## atpA – ATP synthase subunit alpha, chloroplastic in Chlamydomonas reinhardtii [P26526]

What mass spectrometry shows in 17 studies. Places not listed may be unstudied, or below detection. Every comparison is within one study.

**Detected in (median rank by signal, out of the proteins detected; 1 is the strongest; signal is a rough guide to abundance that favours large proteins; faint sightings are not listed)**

• cultured cells — rank 18 of 1900 (12 studies, middle half 9 to 23)

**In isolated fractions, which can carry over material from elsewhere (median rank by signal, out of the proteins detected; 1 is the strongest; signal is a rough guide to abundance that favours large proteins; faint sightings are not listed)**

• cultured cells, mitochondria — rank 2 of 600 (1 study)
• chloroplasts, thylakoid membranes — rank 2 of 380 (1 study)
• chloroplasts, low-density membrane — rank 2 of 210 (1 study)
• cultured cells, thylakoids — rank 17 of 2200 (1 study)
• cultured cells, membranes — rank 19 of 1800 (1 study)
• thylakoids, BN-PAGE gel region — rank 21 of 820 (1 study)
• cultured cells, culture medium — rank 56 of 690 (1 study)
• cultured cells, extracellular vesicles — rank 99 of 1400 (1 study)